Title: PS 35:2

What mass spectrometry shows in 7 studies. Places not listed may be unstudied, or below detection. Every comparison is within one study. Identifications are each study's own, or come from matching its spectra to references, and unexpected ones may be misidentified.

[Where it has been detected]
- sciatic nerve (Mus musculus) | 3 studies
- kidney (Mus musculus) | 2 studies
- head (Drosophila melanogaster) | 1 study
- blood plasma (Homo sapiens) | 1 study
- blood plasma (Mus musculus) | 1 study
- retina (Mus musculus) | 1 study
- dorsal root ganglion (Mus musculus) | 1 study
- blood plasma (Rattus norvegicus) | 1 study

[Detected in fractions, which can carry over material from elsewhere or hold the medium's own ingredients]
- frontal cortex, extracellular vesicles (Homo sapiens) | 1 study